davT (5-aminovalerate aminotransferase DavT) in Pseudomonas putida [Q88RB9]

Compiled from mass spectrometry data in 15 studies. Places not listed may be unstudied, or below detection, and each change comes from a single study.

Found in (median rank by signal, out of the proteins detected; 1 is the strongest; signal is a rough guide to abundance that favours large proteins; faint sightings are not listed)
  cultured cells | rank 200 of 2000 (15 studies, middle half 130 to 250)

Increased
  p-coumarate added to D-alanine and L-malate vs D-alanine and L-malate alone — engineered Pseudomonas putida KT2440 strain grown in M9 minimal medium — 1.6× (n=3)
  CRISPRi PP_0368+PP_0751+PP_4189 vs control strain — Pseudomonas putida KT2440 CRISPRi strains engineered for isoprenol production — 1.8× (n=3)
  CRISPRi PP_0751+PP_4191 vs control strain — Pseudomonas putida KT2440 CRISPRi strains engineered for isoprenol production — 1.5× (n=3)
  acetate vs glucose as sole carbon source — rhamnolipid-producing Pseudomonas putida JAG1 (KT2440 derivative) cells grown in M9 mineral medium — 1.5× (n=5)

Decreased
  L-malate added to D-alanine vs D-alanine alone — engineered Pseudomonas putida KT2440 strain grown in M9 minimal medium — 1.7× (n=3)